Metabolites identified by LC-MS/MS in pooled tissues of white mulberry (Morus alba)

Material from several tissues of white mulberry (Morus alba) was pooled and analysed by liquid chromatography with tandem mass spectrometry. Compounds were named by matching their fragment spectra to reference libraries, and redundant spectra were removed. Mulberry is known for its prenylated flavonoids, stilbenes and 2-arylbenzofurans, alongside ordinary plant primary metabolism.

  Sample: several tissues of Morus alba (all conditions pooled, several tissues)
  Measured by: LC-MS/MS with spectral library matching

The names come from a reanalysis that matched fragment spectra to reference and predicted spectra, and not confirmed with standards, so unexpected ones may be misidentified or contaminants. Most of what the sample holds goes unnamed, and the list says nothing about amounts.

  3,4,5-Tricaffeoylquinic acid
  5'-Methylthioadenosine
  5-O-Caffeoyl-4-O-sinapoylquinic acid
  [(2S,3S)-5,7-Dihydroxy-4-oxo-2-phenyl-2,3-dihydrochromen-3-yl] acetate
  Chlorogenic acid
  Choline
  Dihydrokaempferol
  Loliolide
  Moracin C
  Mulberrin
  N-Acetyltryptophan
  N6-Threonylcarbamoyladenosine
  Pantothenic acid
  Phosphocholine
  Proline
  Resveratrol
  Tryptophan

Several identifications are characteristic of the genus Morus, including the 2-arylbenzofuran moracin C and the prenylated flavone mulberrin; the widespread stilbene resveratrol is also present. Hydroxycinnamate esters of quinic acid, such as chlorogenic acid and tri- and mixed caffeoyl/sinapoyl esters, also appear, as do the flavanonol dihydrokaempferol and the carotenoid-derived lactone loliolide. Because these are library matches from pooled tissues, none of them can be assigned to a particular organ.